## Dolichol-18

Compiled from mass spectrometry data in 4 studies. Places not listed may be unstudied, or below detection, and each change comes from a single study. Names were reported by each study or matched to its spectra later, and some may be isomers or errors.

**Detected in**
* blood plasma (Homo sapiens) [2 studies]
* liver (Homo sapiens) [1 study]
* urine (Homo sapiens) [1 study]
* cerebral cortex (Mus musculus) [1 study]
* RAW264.7 cells (Mus musculus) [1 study]

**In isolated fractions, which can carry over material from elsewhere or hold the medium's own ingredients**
* RAW264.7 cells, dense microsomes (Mus musculus) [1 study]
* RAW264.7 cells, mitochondria (Mus musculus) [1 study]
* RAW264.7 cells, nucleus (Mus musculus) [1 study]
* RAW264.7 cells, plasma membrane (Mus musculus) [1 study]

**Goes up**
* cerebral cortex of male C57BL/6J mice; aged (112 weeks) vs young (8 weeks): 13x (n=5)

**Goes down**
* liver biopsies from human patients; cirrhosis vs normal liver: 2.1x (n=20)